Title: Venom proteome of the Senegalese cobra (Naja senegalensis)

Venom pooled from several Senegalese cobras was purchased in freeze-dried form, digested with trypsin and analysed by label-free LC-MS/MS. It was searched against all snake sequences in UniProt, so many proteins are named after homologues from other cobras. This non-spitting cobra of the Uraeus lineage causes mainly neurotoxic envenoming.

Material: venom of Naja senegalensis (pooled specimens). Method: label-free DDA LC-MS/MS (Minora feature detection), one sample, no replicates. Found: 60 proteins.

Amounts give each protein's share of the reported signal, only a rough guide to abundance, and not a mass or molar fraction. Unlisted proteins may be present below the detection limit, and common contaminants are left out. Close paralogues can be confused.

Rank	Gene or accession	Protein name	Share (%)
1	P01456	Cytotoxin 1	21
2	P01462	Cytotoxin 2	17
3	P01457	Cytotoxin 5	15
4	P01390	Long neurotoxin 1	13
5	P25674	Long neurotoxin 1	8.2
6	P25675	Short neurotoxin 2	7.7
7	P01421	Short neurotoxin 4	2.6
8	P01389	Long neurotoxin 1	2.5
9	P01400	Weak toxin S4C11	2.3
10	P62394	Cytotoxin 11	1.5
11	P01461	Cytotoxin 4	1.4
12	P00986	Kunitz-type serine protease inhibitor 2	1.3
13	P25678	Weak toxin CM-2a	0.83
14	P68418	Short neurotoxin 1	0.74
15	P01420	Short neurotoxin 3	0.66
16	P0DL15	Cysteine-rich venom protein annuliferin-b	0.64
17	A0A8C6Y1Y2	ShKT domain-containing protein	0.53
18	Q7T1K6	Cysteine-rich venom protein natrin-1	0.48
19	P01401	Weak toxin CM-11	0.29
20	P0DQQ2	Long neurotoxin Tx-NM3-1	0.23
21	Q9W717	Neurotoxin-like protein NTL2	0.2
22	P61899	Venom nerve growth factor	0.18
23	Q91132	Cobra venom factor	0.18
24	Q9PVK7	Zinc metalloproteinase-disintegrin-like cobrin	0.17
25	A0A8C6V9N4	L-amino-acid oxidase	0.15
26	A0A8C6XIZ9	Uncharacterized protein	0.13
27	A0A8C7E3T9	SCP domain-containing protein	0.13
28	Q5YF89	Venom nerve growth factor 2	0.1
29	A0A2D0TC04	Venom phosphodiesterase	0.093
30	TNFRSF11B	TNF receptor superfamily member 11b	0.061
31	P01455	Cytotoxin 1	0.058
32	A0A2I4HXH5	Snake venom 5'-nucleotidase	0.054
33	A0A8C6XFM5	Uncharacterized protein	0.047
34	P01415	Weak toxin CM-2	0.022
35	A0A8C7E4H5	Complement C3	0.018
36	A0A8C6X9A7	Endonuclease domain-containing 1 protein	0.016
37	P82885	Thaicobrin	0.012
38	Q10749	Snake venom metalloproteinase-disintegrin-like mocarhagin	0.011
39	D3TTC1	Zinc metalloproteinase-disintegrin-like kaouthiagin-like	0.01
40	A0A8C7DXB0	Complement C3	0.0087
41	D5LMJ3	Zinc metalloproteinase-disintegrin-like atrase-A	0.0081
42	A0A8C7DVT3	5'-nucleotidase	0.0071
43	A0A8C6XEK1	Complement C3	0.007
44	ACHE	Acetylcholinesterase (Cartwright blood group)	0.0045
45	VEGFA	Vascular endothelial growth factor A	0.0035
46	A0A8C7E4F1	Uncharacterized protein	0.0033
47	P0DL16	Cysteine-rich venom protein mossambin	0.0032
48	P29181	Weak neurotoxin 7	0.003
49	P01442	Cytotoxin 2	0.0025
50	PLBD1	Phospholipase B domain containing 1	0.002
51	P0DUG4	Phospholipase A2 TI-Nh	0.0015
52	Q9YGJ6	Alpha-neurotoxin NTX-1	0.0012
53	A0A8C6X343	UPAR/Ly6 domain-containing protein	0.00089
54	IGF1	Insulin like growth factor 1	0.00085
55	A0A8C6XYH4	Glutathione peroxidase	0.00058
56	P01451	Cytotoxin 1	0.00031
57	P86540	Cytotoxin 8	0.0003
58	A0A8C6X8U0	Albumin domain-containing protein	0.0003
59	P01391	Alpha-cobratoxin	0.0001
60	PKM	Pyruvate kinase M1/2	0.000042

Besides abundant cytotoxins, this venom contains substantial long and short neurotoxins, three-finger toxins that block nicotinic acetylcholine receptors and fit its neurotoxic bite. Phospholipase A2 appears only at trace level. Assignment to specific isoforms depends on sequences from related species and may be imprecise.